HexCer 18:0;O2/22:0

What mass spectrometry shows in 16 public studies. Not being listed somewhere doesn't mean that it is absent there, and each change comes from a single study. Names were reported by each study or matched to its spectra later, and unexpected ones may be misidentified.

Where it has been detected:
- blood plasma (Homo sapiens): 2 studies
- basal ganglia (Mus musculus): 2 studies
- cerebellum (Mus musculus): 2 studies
- hippocampus (Mus musculus): 2 studies
- hypothalamus (Mus musculus): 2 studies
- medulla (Mus musculus): 2 studies
- midbrain (Mus musculus): 2 studies
- olfactory bulb (Mus musculus): 2 studies
- pons (Mus musculus): 2 studies
- thalamus (Mus musculus): 2 studies
- liver (Mus musculus): 2 studies
- liver (Homo sapiens): 1 study
- urine (Homo sapiens): 1 study
- stool (Homo sapiens): 1 study
- superior frontal white matter (Homo sapiens): 1 study
- superior parietal white matter (Homo sapiens): 1 study
- HCT116 spheroids (Homo sapiens): 1 study
- HT-29 spheroids (Homo sapiens): 1 study
- brain (Mus musculus): 1 study
- RAW264.7 cells (Mus musculus): 1 study
- cerebral cortex (Mus musculus): 1 study
- inguinal adipose tissue (Mus musculus): 1 study
- liver tumor (Mus musculus): 1 study
- bone marrow-derived macrophages (Mus musculus): 1 study

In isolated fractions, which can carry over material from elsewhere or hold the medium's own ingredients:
- RAW264.7 cells, mitochondria (Mus musculus): 1 study
- RAW264.7 cells, plasma membrane (Mus musculus): 1 study
- heart, mitochondria (Mus musculus): 1 study
- skeletal muscle, mitochondria (Mus musculus): 1 study

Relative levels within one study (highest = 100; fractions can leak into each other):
- Mus musculus: medulla 100, pons 88, thalamus 52, cerebellum 50, down to hippocampus 13

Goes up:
- LPS plus IFNγ vs untreated, in bone marrow-derived macrophages from mice: 3.6x (n=4)
- cerulenin (IC50, 48 h) vs control, in human HCT 116 colorectal cancer spheroids: 2x (n=5)

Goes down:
- romidepsin vs untreated, in human Huh7 hepatocellular carcinoma cells: 2.7x (n=4)
- romidepsin plus cabozantinib vs untreated, in human Huh7 hepatocellular carcinoma cells: 2.5x (n=4)

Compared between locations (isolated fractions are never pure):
- cerebellum vs cerebral cortex, in brain regions of 92-week-old wild-type C57BL/6N mice: 2.5x higher (n=16)